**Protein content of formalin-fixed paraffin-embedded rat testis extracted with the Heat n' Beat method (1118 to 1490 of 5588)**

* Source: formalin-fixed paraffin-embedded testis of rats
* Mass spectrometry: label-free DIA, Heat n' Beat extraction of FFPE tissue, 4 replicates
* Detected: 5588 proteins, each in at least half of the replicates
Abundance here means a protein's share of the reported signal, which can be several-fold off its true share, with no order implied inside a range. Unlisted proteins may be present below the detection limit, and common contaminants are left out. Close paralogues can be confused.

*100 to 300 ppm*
Symbol,Protein
1700020N01Rikl,RIKEN cDNA 1700020N01 gene like
Abhd10,"Palmitoyl-protein thioesterase ABHD10, mitochondrial"
Acaca,
Actr2,Actin-related protein 2
Ak3,"GTP:AMP phosphotransferase AK3, mitochondrial"
Aldh3a2,Aldehyde dehydrogenase family 3 member A2
Alpl,"Alkaline phosphatase, tissue-nonspecific isozyme"
Ap1b1,AP complex subunit beta
Ap2a1,AP-2 complex subunit alpha
Ap2m1,AP-2 complex subunit mu
Apex1,DNA repair nuclease/redox regulator APEX1
Aprt,Adenine phosphoribosyltransferase
Arl8b,ADP-ribosylation factor-like protein 8B
Cald1,Caldesmon 1
Caprin1,Caprin-1
Cdc37,Hsp90 co-chaperone Cdc37
Cdv3,Protein CDV3 homolog
Cfap52,
Cnpy2,
Col18a1,Collagen alpha-1(XVIII) chain
Col4a3,Collagen type IV alpha 3 chain
Cpt1b,"Carnitine O-palmitoyltransferase 1, muscle isoform"
Cryz,Quinone oxidoreductase
Cstf2t,"Cleavage stimulation factor subunit 2, tau variant"
Des,
Dnaaf5,"Dynein, axonemal, assembly factor 5"
Dnali1,Axonemal dynein light intermediate polypeptide 1
Dpp3,Dipeptidyl peptidase 3
Ehd1,EH domain-containing protein 1
Eif4h,Eukaryotic translation initiation factor 4H
ENSRNOG00000065510,Late cornified envelope-like proline-rich protein 1
Etfdh,
Fhl1,Four and a half LIM domains protein 1
Fhl4,Four and a half LIM domains protein 1
Fis1,Mitochondrial fission 1 protein
Fkbp5,
Gclm,Glutamate--cysteine ligase regulatory subunit
Gss,Glutathione synthetase
Hdlbp,
Ift22,Intraflagellar transport protein 22 homolog
Kif2a,Kinesin-like protein KIF2A
Kif3b,Kinesin-like protein
Kif5b,Kinesin-1 heavy chain
Lamc1,Laminin subunit gamma-1
Lsm8,
Manf,Mesencephalic astrocyte-derived neurotrophic factor
Map1lc3b,Microtubule-associated protein 1 light chain 3 beta
Myl12a,
Napa,Alpha-soluble NSF attachment protein
Ncoa5,Nuclear receptor coactivator 5
Ndufs3,"NADH dehydrogenase [ubiquinone] iron-sulfur protein 3, mitochondrial"
Nt5c3b,7-methylguanosine phosphate-specific 5'-nucleotidase
Nt5dc1,5'-nucleotidase domain-containing protein 1
Nxn,Nucleoredoxin
Oat,"Ornithine aminotransferase, mitochondrial"
Pc,
Pdxk,Pyridoxal kinase
Pnkp,Polynucleotide kinase 3'-phosphatase
Pnn,Pinin
Ppil1,Peptidyl-prolyl cis-trans isomerase
Ppm1g,Protein phosphatase 1G
Ppme1,Protein phosphatase methylesterase 1
Psmd3,
Psmd7,"Proteasome 26S subunit, non-ATPase 7"
Psmg2,
Ptpn1,Tyrosine-protein phosphatase non-receptor type 1
Pygb,"Alpha-1,4 glucan phosphorylase"
Rnf126,
Rpia,Ribose-5-phosphate isomerase
Rpl29,Large ribosomal subunit protein eL29
Rrbp1,
Rtraf,"RNA transcription, translation and transport factor protein"
Ryr1,Ryanodine receptor 1
Sat2,Spermidine/spermine N1-acetyltransferase family member 2
Sec13,Protein SEC13 homolog
Sec22b,Vesicle-trafficking protein SEC22b
Sec23ip,SEC23-interacting protein
Septin14,Septin 14
Sh3gl1,Endophilin-A2
Slc27a3,long-chain-fatty-acid--CoA ligase
Smarca5,"SWI/SNF related, matrix associated, actin dependent regulator of chromatin, subfamily a, member 5"
Snd1,Staphylococcal nuclease domain-containing protein 1
Spink2,Serine protease inhibitor Kazal-type 2
Src,Proto-oncogene tyrosine-protein kinase Src
Stim1,Stromal interaction molecule 1
Stoml2,"Stomatin-like protein 2, mitochondrial"
Supt4h1,"SPT4 homolog, DSIF elongation factor subunit"
Tars1,threonine--tRNA ligase
Tdrd1,Tudor domain containing 1
Tmed9,Transmembrane emp24 domain-containing protein 9
Tomm70,Mitochondrial import receptor subunit TOM70
Trim36,Tripartite motif-containing 36
Trmt1,tRNA (guanine(26)-N(2))-dimethyltransferase
Txndc2,Thioredoxin domain-containing protein 2
Txnl1,Thioredoxin-like protein 1
Vamp3,Vesicle-associated membrane protein 3
Vcpip1,Deubiquitinating protein VCPIP1
Zmynd10,Zinc finger MYND domain-containing protein 10
Zpbp,Zona pellucida binding protein

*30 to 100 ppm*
Symbol,Name
A1i3,Alpha-1-inhibitor 3
Aamp,"Angio-associated, migratory cell protein"
Acad9,"Complex I assembly factor ACAD9, mitochondrial"
Acly,ATP-citrate synthase
Aco1,Aconitase 1
Acsl3,Fatty acid CoA ligase Acsl3
Actl6a,Actin-like protein 6A
Actl7a,Actin-like protein 7A
Actrt2,Actin-related protein T2
Adad1,Adenosine deaminase domain-containing protein 1
Add1,Alpha-adducin
Adissp,Heat shock protein family A (Hsp70) member 12B
Afg3l2,
Ahsa1,Activator of 90 kDa heat shock protein ATPase homolog 1
Aimp2,Aminoacyl tRNA synthase complex-interacting multifunctional protein 2
Aldh1a2,Retinal dehydrogenase 2
Aldh1l1,Cytosolic 10-formyltetrahydrofolate dehydrogenase
Alg2,"Alpha-1,3/1,6-mannosyltransferase ALG2"
Ap2a2,AP-2 complex subunit alpha-2
Apoa1,Apolipoprotein A-I
Arcn1,Coatomer subunit delta
Arl2bp,ADP-ribosylation factor-like protein 2-binding protein
Arpc1a,Actin-related protein 2/3 complex subunit 1A
Arsa,Arylsulfatase A
Atp1b1,Sodium/potassium-transporting ATPase subunit beta-1
Atp6v1e1,V-type proton ATPase subunit E 1
Bcap31,B-cell receptor-associated protein
Bles03,UPF0696 protein C11orf68 homolog
Blmh,Bleomycin hydrolase
Bola1,BolA-like protein 1
Boll,"Boule homolog, RNA binding protein"
Bspry,B box and SPRY domain-containing protein
C9h2orf69,Similar to human chromosome 2 open reading frame 69
Camk2d,Calcium/calmodulin-dependent protein kinase type II subunit delta
Cap2,Adenylyl cyclase-associated protein 2
Cbx3,Chromobox 3
Ccar1,Cell division cycle and apoptosis regulator protein 1
Ccdc136,Coiled-coil domain containing 136
Ccdc91,Coiled-coil domain containing 91
Cct8l2,Chaperonin containing TCP1 subunit 8 like 2
Cd36,Platelet glycoprotein 4
Cdc34,"Cell division cycle 34, ubiqiutin conjugating enzyme"
Cdc5l,Cell division cycle 5-like protein
Cdh16,Cadherin-16
Cdk5rap3,CDK5 regulatory subunit-associated protein 3
Ces1c,Carboxylesterase 1C
Cfap20,Cilia and flagella associated protein 20
Cfap300,Cilia- and flagella-associated protein 300
Cgn,Cingulin
Chd4,Chromodomain-helicase-DNA-binding protein 4
Chtopl1,Chromatin target of PRMT1-like 1
Ciapin1,Anamorsin
Cltb,Clathrin light chain B
Cmas,N-acylneuraminate cytidylyltransferase
Col4a2,Collagen type IV alpha 2 chain
Col6a5,Collagen alpha-5(VI) chain
Cops2,COP9 signalosome complex subunit 2
Cops7a,COP9 signalosome subunit 7A
Coro7,Coronin-7
Cpt1a,"Carnitine O-palmitoyltransferase 1, liver isoform"
Crisp2,Cysteine-rich secretory protein 2
Csde1,Cold shock domain-containing protein E1
Csnk2a2,Casein kinase II subunit alpha
Cst3,Cystatin-C
Cstf2,Cleavage stimulation factor subunit 2
Cstf3,Cleavage stimulation factor subunit 3
Ctag2l2,L antigen family member 3
Ctsb,Cathepsin B
Cul5,Cullin-5
Cuta,Protein CutA
Cyp1b1,Cytochrome P450 1B1
Cyp2b1,Cytochrome P450 2B1
Cyth2,Cytohesin-2
Dbnl,Drebrin-like protein
Dctn1,Dynactin subunit 1
Dctpp1,dCTP pyrophosphatase 1
Ddah2,Putative hydrolase DDAH2
Ddx25,ATP-dependent RNA helicase DDX25
Ddx6,Probable ATP-dependent RNA helicase DDX6
Dhrs7,
Dnah17,Dynein axonemal heavy chain 17
Dnajb3,DnaJ heat shock protein family (Hsp40) member B3
Dnm1l,Dynamin-1-like protein
Dpp7,Dipeptidyl peptidase 2
Dsp,Desmoplakin
Dync1li2,Cytoplasmic dynein 1 light intermediate chain 2
Dync2h1,Cytoplasmic dynein 2 heavy chain 1
Dynlt1,Dynein light chain Tctex-type 1
Dynlt2b,
Echs1,"Enoyl-CoA hydratase, mitochondrial"
Ecpas,Proteasome adapter and scaffold protein ECM29
Efl1,Elongation factor-like GTPase 1
Eif2s2,
Eif2s3y,"Eukaryotic translation initiation factor 2 subunit 3, Y-linked"
Eif3e,Eukaryotic translation initiation factor 3 subunit E
Eif3l,Eukaryotic translation initiation factor 3 subunit L
Eif4g1,Eukaryotic translation initiation factor 4 gamma 1
Eif5b,Eukaryotic translation initiation factor 5B
Emb,Embigin
ENSRNOG00000066876,
Ephx1,Epoxide hydrolase 1
Esd,S-formylglutathione hydrolase
Fh,"Fumarate hydratase, mitochondrial"
Flnb,Filamin B
Fmod,Fibromodulin
Fn1,Fibronectin
Fxr2,FMR1 autosomal homolog 2
Fyco1,FYVE and coiled-coil domain-containing protein 1
G6pc1,
Gbf1,Golgi brefeldin A resistant guanine nucleotide exchange factor 1
Glud1,"Glutamate dehydrogenase 1, mitochondrial"
Gnai3,Guanine nucleotide-binding protein G(i) subunit alpha-3
Gnl1,Guanine nucleotide-binding protein-like 1
Gorasp2,Golgi reassembly stacking protein 2
Grpel1,"GrpE protein homolog 1, mitochondrial"
Gsk3a,Glycogen synthase kinase-3 alpha
Gsn,Gelsolin
Hdgfl2,Hepatoma-derived growth factor-related protein 2
Hdgfl3,Hepatoma-derived growth factor-related protein 3
Herc4,Probable E3 ubiquitin-protein ligase HERC4
Hint2,Histidine triad nucleotide binding protein 2
Hmgcl,"Hydroxymethylglutaryl-CoA lyase, mitochondrial"
Hsd11b1,11-beta-hydroxysteroid dehydrogenase 1
Hsd17b8,(3R)-3-hydroxyacyl-CoA dehydrogenase
Hspbp1,Hsp70-binding protein 1
Idh3B,"Isocitrate dehydrogenase [NAD] subunit beta, mitochondrial"
Ift52,Intraflagellar transport 52
Impdh2,Inosine-5'-monophosphate dehydrogenase 2
Iqcn,IQ motif containing N
Iqgap1,
Itpa,Inosine triphosphate pyrophosphatase
Jpt1,Jupiter microtubule associated homolog 1
Kif3a,Kinesin-like protein
Klc2,Kinesin light chain
Kpna3,Importin subunit alpha
Lars1,"Leucine--tRNA ligase, cytoplasmic"
Lasp1,LIM and SH3 domain protein 1
Lbr,Delta(14)-sterol reductase LBR
LOC102556347,
LOC497940,
Lonp1,"Lon protease homolog, mitochondrial"
Lpp,Lipoma-preferred partner homolog
Lrpprc,"Leucine-rich PPR motif-containing protein, mitochondrial"
Lsm7,U6 snRNA-associated Sm-like protein LSm7
Ltbp4,Latent-transforming growth factor beta-binding protein 4
Mael,Protein maelstrom homolog
Map2k2,Dual specificity mitogen-activated protein kinase kinase 2
Mapre3,Microtubule-associated protein RP/EB family member 3
Marcksl1,MARCKS-related protein
Mcrip1,Mapk-regulated corepressor-interacting protein 1
Mdc1,Mediator of DNA damage checkpoint protein 1
Metap1,Methionine aminopeptidase
Mgst1,Microsomal glutathione S-transferase 1
Mien1,Migration and invasion enhancer 1
Msrb2,"Methionine-R-sulfoxide reductase B2, mitochondrial"
Mthfd1,"C-1-tetrahydrofolate synthase, cytoplasmic"
Mtx2,Metaxin 2
Mvd,Diphosphomevalonate decarboxylase
Mvp,Major vault protein
Mylk,"Myosin light chain kinase, smooth muscle"
Naa15,"N(alpha)-acetyltransferase 15, NatA auxiliary subunit"
Ndufs2,"NADH dehydrogenase [ubiquinone] iron-sulfur protein 2, mitochondrial"
Nectin2,Nectin cell adhesion molecule 2
Nenf,Neudesin
Ngly1,Peptide-N(4)-(N-acetyl-beta-glucosaminyl)asparagine amidase
Nherf1,Na(+)/H(+) exchange regulatory cofactor NHE-RF1
Nid2,Nidogen-2
Nme1,Nucleoside diphosphate kinase A
Nme7,Nucleoside diphosphate kinase homolog 7
Nptn,Neuroplastin
Nucb1,Nucleobindin-1
Nucb2,Nucleobindin-2
Nudcd2,NudC domain-containing protein 2
Nudt3,Diphosphoinositol polyphosphate phosphohydrolase 1
Nup93,Nuclear pore complex protein Nup93
P01836,"Ig kappa chain C region, A allele"
Pctp,Phosphatidylcholine transfer protein
Pcyt1a,Choline-phosphate cytidylyltransferase A
Pdcd10,Programmed cell death protein 10
Pdcd6,Programmed cell death protein 6
Pde6d,"Retinal rod rhodopsin-sensitive cGMP 3',5'-cyclic phosphodiesterase subunit delta"
Pdha1,Pyruvate dehydrogenase E1 component subunit alpha
Pdxdc1,Pyridoxal-dependent decarboxylase domain-containing protein 1
Pea15,Astrocytic phosphoprotein PEA-15
Pebp4,Phosphatidylethanolamine binding protein 4
Pef1,Peflin
Pgm2l1,Phosphoglucomutase 2-like 1
Pin1,
Pitpna,Phosphatidylinositol transfer protein alpha isoform
Pla2g6,85/88 kDa calcium-independent phospholipase A2
Plaa,Phospholipase A-2-activating protein
Pmpca,Mitochondrial-processing peptidase subunit alpha
Polr2e,"DNA-directed RNA polymerases I, II, and III subunit RPABC1"
Por,NADPH--cytochrome P450 reductase
Ppm1b,Protein phosphatase 1B
Ppp1ca,Serine/threonine-protein phosphatase PP1-alpha catalytic subunit
Prelp,Prolargin
Prm3,Protamine-3
Prpf4,U4/U6 small nuclear ribonucleoprotein Prp4
Psmd5,26S proteasome non-ATPase regulatory subunit 5
Psmd6,26S proteasome non-ATPase regulatory subunit 6
Psmf1,Proteasome inhibitor PI31 subunit
Ptgr1,Prostaglandin reductase 1
Rad23a,UV excision repair protein RAD23
Ralb,Ras-related protein Ral-B
Raly,RALY heterogeneous nuclear ribonucleoprotein
Rbm25l1,RNA binding motif protein 25-like 1
Rbx1,cullin-RING-type E3 NEDD8 transferase
Rcc1,Regulator of chromosome condensation
Rcn1,Reticulocalbin-1
Rela,"RELA proto-oncogene, NF-kB subunit"
Rexo2,"Oligoribonuclease, mitochondrial"
RGD1560203,Ferritin
Rpl36a,Large ribosomal subunit protein eL42
Rsph6a,Radial spoke head 6 homolog A
RT1-Aw2,"Class I histocompatibility antigen, Non-RT1.A alpha-1 chain"
Rtca,RNA 3'-terminal phosphate cyclase
Sae1,SUMO-activating enzyme subunit 1
Sbds,Ribosome maturation protein SBDS
Scp2,Sterol carrier protein 2
Sec23a,Protein transport protein SEC23
Sec24c,"SEC24 homolog C, COPII coat complex component"
Sepsecs,
Septin9,Septin-9
Serbp1,SERPINE1 mRNA-binding protein 1
Sf3a1,Splicing factor 3A subunit 1
Sf3a2,Splicing factor 3A subunit 2
Sf3b4,Splicing factor 3B subunit 4
Sf3b5,Splicing factor 3B subunit 5
Sfnl1,Similar to 14-3-3 protein sigma
Sh3bgrl3,SH3 domain-binding glutamic acid-rich-like protein 3
Skic2,SKI2 subunit of superkiller complex
Slc25a20,Mitochondrial carnitine/acylcarnitine carrier protein
Slmap,Sarcolemmal membrane-associated protein
Sltm,SAFB-like transcription modulator
Snu13,NHP2-like protein 1
Son,Protein SON
Spcs3,Signal peptidase complex subunit 3
Spr,Sepiapterin reductase
Srp9,Signal recognition particle 9 kDa protein
Srpk1,SRSF protein kinase 1
Srsf11,Serine and arginine rich splicing factor 11
Srsf6,Serine/arginine-rich splicing factor 6
Stat4,
Supt5h,Transcription elongation factor SPT5
Syncrip,Heterogeneous nuclear ribonucleoprotein Q
Tagln2,Transgelin-2
Tdrp,Testis development-related protein
Tekt2,Tektin-2
Tekt3,Tektin-3
Tes,Testin
Tex33,
Tfg,Trafficking from ER to golgi regulator
Tfrc,Transferrin receptor protein 1
Timm50,Mitochondrial import inner membrane translocase subunit TIM50
Tktl2,transketolase
Tmed7,Transmembrane emp24 domain-containing protein 7
Tmem247,Transmembrane protein 247
Tmx1,Thioredoxin-related transmembrane protein 1
Tnpo1,Transportin-1
Trafd1,TRAF-type zinc finger domain-containing protein 1
Twf1,Twinfilin-1
Txnrd1,"Thioredoxin reductase 1, cytoplasmic"
Uba5,Ubiquitin-like modifier-activating enzyme 5
Ubqln3,Ubiquilin-3
Ubr4,E3 ubiquitin-protein ligase UBR4
Ufc1,Ubiquitin-fold modifier-conjugating enzyme 1
Uggt1,UDP-glucose:glycoprotein glucosyltransferase 1
Uqcrb,Cytochrome b-c1 complex subunit 7
Usp47,Ubiquitin carboxyl-terminal hydrolase 47
Vapb,Vesicle-associated membrane protein-associated protein B
Vps29,Vacuolar protein sorting-associated protein 29
Vsig1,V-set and immunoglobulin domain-containing protein 1
Wbp2,WW domain binding protein 2